== rpl-15 Large ribosomal subunit protein eL15 in Caenorhabditis elegans ==

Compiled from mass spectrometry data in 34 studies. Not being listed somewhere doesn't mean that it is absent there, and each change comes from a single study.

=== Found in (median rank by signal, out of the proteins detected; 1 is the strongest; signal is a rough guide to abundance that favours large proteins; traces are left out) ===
- gonad [#69 of 2500 (1 study)]
- embryo [#63 of 1900 (1 study)]
- intestine [#95 of 2100 (1 study)]
- whole body [#160 of 4900 (10 studies, middle half 120 to 220)]
- adult worm [#100 of 2100 (1 study)]
- whole organism [#160 of 4100 (6 studies, 86 to 730)]
- young adult [#180 of 3000 (4 studies, 61 to 280)]
- whole animal [#230 of 4700 (4 studies, 89 to 560)]
- L4 larva [#220 of 3800 (2 studies, 140 to 300)]
- larva [#210 of 3300 (1 study)]
- whole worm [#160 of 1400 (1 study)]
- germline [#150 of 720 (1 study)]
- dauer larva [#580 of 3100 (1 study)]
- gravid adult [#640 of 3400 (1 study)]

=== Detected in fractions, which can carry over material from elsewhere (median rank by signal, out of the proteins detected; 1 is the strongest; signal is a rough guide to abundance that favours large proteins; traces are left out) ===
- whole animal, insoluble fraction [#59 of 3900 (1 study)]
- L4 larva, mitochondria [#92 of 5900 (1 study)]
- whole animal, polysomes [#76 of 2900 (1 study)]
- whole-animal lysate, soluble fraction [#300 of 4000 (1 study)]
- whole-animal lysate, insoluble fraction [#270 of 2700 (1 study)]

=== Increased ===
- L3 larvae (exiting dauer) vs dauer larvae — whole daf-2(e1370) mutant Caenorhabditis elegans larvae — 4.5× (n=3)
- added Hsp16.2 vs no added chaperone — insoluble fraction of lysate from non-synchronized hsp-17 deletion Caenorhabditis elegans heated at 37 °C — 4.7× (n=4)
- rpn-6 RNAi vs empty vector RNAi — whole day 5 adult Caenorhabditis elegans worms — quantified only in rpn-6 RNAi (n=3)

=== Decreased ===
- adult day 10 vs adult day 1 — single whole adult Caenorhabditis elegans worms — 2.5× (n=10)
- adult day 5 vs adult day 1 — single whole adult Caenorhabditis elegans worms — 2.7× (n=11)
- day 6 vs day 0, wild type — insoluble protein aggregates from Caenorhabditis elegans — 1.7× (n=3)
- ufd-3 mutant vs wild type — whole Caenorhabditis elegans worms — 1.8× (n=3)
- day 5 vs day 1 of adulthood, wild type — whole adult C. elegans worms — 2.9× (n=4)
- day 15 vs day 1 of adulthood, wild type — whole adult C. elegans worms — 3× (n=4)
- daf-2(e1370) vs wild type, both at day 15 of adulthood — whole adult C. elegans worms — 1.9× (n=4)
- tif-1A RNAi vs control RNAi at adult day 12 — whole adult Caenorhabditis elegans worms fed E. coli HT115 — 1.6× (n=5)

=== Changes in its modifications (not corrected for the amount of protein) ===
- K93 ubiquitination (diGly remnant on lysine) (P91374): rpn-6 RNAi vs empty-vector RNAi — whole day-5 adult Caenorhabditis elegans worms — 1.9× lower (n=3)